**Cer 32:0;O2**

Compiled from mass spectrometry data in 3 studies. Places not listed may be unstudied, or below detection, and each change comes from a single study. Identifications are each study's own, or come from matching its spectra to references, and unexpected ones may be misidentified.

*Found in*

- frontal cortex (Homo sapiens): 1 study
- cecum (Mus musculus with Bacteroides thetaiotaomicron): 1 study
- blood serum (Rattus norvegicus): 1 study

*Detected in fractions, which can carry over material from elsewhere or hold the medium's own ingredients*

- frontal cortex, extracellular vesicles (Homo sapiens): 1 study

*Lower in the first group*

- SPT knockout B. thetaiotaomicron vs wild-type B. thetaiotaomicron colonization — caecal samples of germ-free C57BL/6 mice colonized with Bacteroides thetaiotaomicron — 3400-fold (n=6)